== Drosophila melanogaster EMC8-9, ER membrane protein complex subunit 8/9 homolog ==

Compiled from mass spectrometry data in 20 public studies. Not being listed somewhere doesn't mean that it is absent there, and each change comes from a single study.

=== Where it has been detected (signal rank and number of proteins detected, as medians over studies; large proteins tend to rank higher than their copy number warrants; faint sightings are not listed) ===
- testis	no. 1200 of 5700 (1 study)
- male accessory gland	no. 750 of 1500 (1 study)
- prepupa	no. 2200 of 6900 (1 study)
- embryo	no. 1100 of 1600 (1 study)
- whole body	no. 1900 of 4900 (2 studies, 1600 to 2200)
- flight muscle	no. 1300 of 2200 (1 study)
- head	no. 2000 of 4600 (4 studies, 660 to 2100)
- preblastoderm embryo extract	no. 1600 of 2500 (1 study)
- S2R+ cells	no. 2200 of 4200 (1 study)
- larva	no. 3000 of 5100 (2 studies, 2900 to 3100)

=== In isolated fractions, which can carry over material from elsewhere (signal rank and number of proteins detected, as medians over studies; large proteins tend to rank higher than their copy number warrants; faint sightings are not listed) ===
- embryo, nucleus	no. 400 of 3600 (1 study)
- L2-4 cells, membranes	no. 470 of 3900 (1 study)
- L2-4 cells, soluble nuclear extract	no. 500 of 3800 (1 study)
- S2 cells, lipid droplets	no. 590 of 4100 (1 study)
- L2-4 cells, final pellet	no. 630 of 3300 (1 study)
- L2-4 cells, chromatin	no. 690 of 3400 (1 study)
- L2-4 cells, cytoplasm	no. 810 of 3300 (1 study)
- Kc167 cells, nucleus	no. 1000 of 3600 (1 study)

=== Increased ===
- dissected guts of adult male Drosophila melanogaster; P. entomophila infection (16 h) vs uninfected: 1.6x (n=5)
- dissected guts of adult female Drosophila melanogaster; P. entomophila infection (16 h) vs uninfected: 3.9x (n=5)
- indirect flight muscles of adult Drosophila melanogaster; salm knockdown vs wild type: 2.4x (n=2)

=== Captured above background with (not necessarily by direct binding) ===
- anti-GFP pull-downs from 0-2 hour old Drosophila melanogaster embryos; GFP-Muskelin pull-down vs non-transgenic control pull-down: quantified only in GFP-Muskelin (n=2)

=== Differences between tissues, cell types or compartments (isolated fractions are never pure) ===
- Drosophila melanogaster; jump muscle vs flight muscle: 4.8x higher (n=2)